Title: OGN Mimecan, Equus caballus

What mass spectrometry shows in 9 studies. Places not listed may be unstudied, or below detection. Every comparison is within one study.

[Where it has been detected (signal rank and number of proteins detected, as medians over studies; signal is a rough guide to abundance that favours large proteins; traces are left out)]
superficial digital flexor tendon [no. 6 of 4600 (1 study)]
common digital extensor tendon [no. 6 of 3800 (1 study)]
deep digital flexor tendon [no. 11 of 3900 (1 study)]
dental pulp [no. 27 of 880 (1 study)]
articular cartilage [no. 67 of 3000 (1 study)]
endometrium [no. 85 of 2000 (1 study)]
right atrium [no. 610 of 3900 (2 studies, 420 to 800)]
synovial fluid [no. 270 of 670 (1 study)]
right ventricle [no. 780 of 4600 (1 study)]
left atrium [no. 670 of 3100 (3 studies, 210 to 950)]
left ventricle [no. 1200 of 3600 (2 studies, 1100 to 1300)]

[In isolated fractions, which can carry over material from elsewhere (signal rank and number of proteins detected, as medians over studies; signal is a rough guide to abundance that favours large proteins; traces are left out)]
superficial digital flexor tendon, fascicles [no. 18 of 230 (1 study)]
superficial digital flexor tendon, interfascicular matrix [no. 94 of 370 (1 study)]

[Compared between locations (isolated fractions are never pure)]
Equus caballus | deep digital flexor tendon vs common digital extensor tendon | 1.7x lower (n=19)